== slc2a3a Solute carrier family 2 member 3a in Danio rerio ==

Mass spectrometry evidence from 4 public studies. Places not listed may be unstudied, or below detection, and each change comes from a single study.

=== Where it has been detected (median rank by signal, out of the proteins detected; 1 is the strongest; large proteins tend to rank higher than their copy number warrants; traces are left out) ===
telencephalon; #380 of 700 (1 study)
larva; #1400 of 6000 (1 study)
eye; #1200 of 2700 (1 study)
embryo; #4700 of 7700 (1 study)